== Sus scrofa SERBP1, Plasminogen activator inhibitor 1 RNA-binding protein isoform 1 ==

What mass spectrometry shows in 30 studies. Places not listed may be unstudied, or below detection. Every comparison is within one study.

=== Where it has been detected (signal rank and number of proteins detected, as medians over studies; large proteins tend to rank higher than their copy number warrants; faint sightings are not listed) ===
pancreatic ductal organoids; #350 of 8300 (1 study)
skeletal muscle; #130 of 780 (1 study)
pancreas; #380 of 6500 (2 studies, 300 to 460)
artery; #230 of 2100 (1 study)
endometrium; #370 of 5100 (1 study)
anterior pituitary cells; #470 of 6400 (1 study)
left ventricle; #440 of 5000 (1 study)
skeletal muscle; #390 of 3000 (1 study)
right ventricle; #500 of 5000 (1 study)
right atrium; #510 of 5200 (1 study)
jejunum; #420 of 3500 (1 study)
left atrium; #560 of 5200 (1 study)
longissimus dorsi muscle; #570 of 5100 (1 study)
jejunum (Sus scrofa domesticus with Porcine epidemic diarrhea virus); #320 of 1300 (1 study)
bladder urothelium; #210 of 490 (1 study)
cecum; #580 of 3500 (1 study)
granulosa cells; #710 of 4300 (1 study)
peripheral blood mononuclear cells; #680 of 2800 (1 study)
fermented sausage (Sus scrofa with Lactococcus lactis); #590 of 1900 (1 study)
heart left ventricle; #810 of 3500 (1 study)
liver; #940 of 3700 (2 studies, 640 to 1200)
heart; #610 of 1400 (1 study)
distal colon; #960 of 3200 (1 study)
lung; #1200 of 4600 (1 study)
ileum; #1000 of 3300 (1 study)
pituitary gland; #1400 of 6400 (1 study)
lung lower lobe; #1000 of 3200 (1 study)
kidney; #1100 of 3300 (1 study)
airway leukocytes; #1000 of 2400 (1 study)
small intestine submucosa; #760 of 1300 (1 study)
proximal colon; #1300 of 3500 (1 study)
lung; #1400 of 4200 (2 studies, 1300 to 1500)
lung upper lobe; #1200 of 2900 (1 study)
cerebral cortex; #1600 of 4600 (1 study)
breast; #1100 of 2200 (1 study)
duodenum; #1600 of 3500 (1 study)
IPEC-J2 cells; #1300 of 2000 (1 study)
IPEC-J2 cells (Sus scrofa with Salmonella enterica); #1400 of 2100 (1 study)
stomach pylorus; #1900 of 3000 (1 study)
caudate nucleus; #2500 of 5100 (1 study)

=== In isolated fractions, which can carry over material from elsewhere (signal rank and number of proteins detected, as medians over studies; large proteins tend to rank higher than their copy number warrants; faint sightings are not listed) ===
artery, decellularized extracellular matrix; #430 of 2400 (1 study)

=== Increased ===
jejunum of 7-day-old piglets; PEDV infection vs uninfected control: 7.7-fold (n=7)

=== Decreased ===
longissimus dorsi muscle of large-body Lijiang pigs; 6 months vs 0 months old, large-body Lijiang pigs: 2.3-fold (n=3)
exudate from pork longissimus lumborum muscle, peptides below 10 kDa; storage at -2 C for 25 days vs fresh: quantified only in fresh (n=3)
exudate from pork longissimus lumborum muscle, peptides below 10 kDa; storage at 4 C for 15 days vs fresh: quantified only in fresh (n=3)
exudate from pork longissimus lumborum muscle, peptides below 10 kDa; storage at 25 C for 15 hours vs fresh: quantified only in fresh (n=3)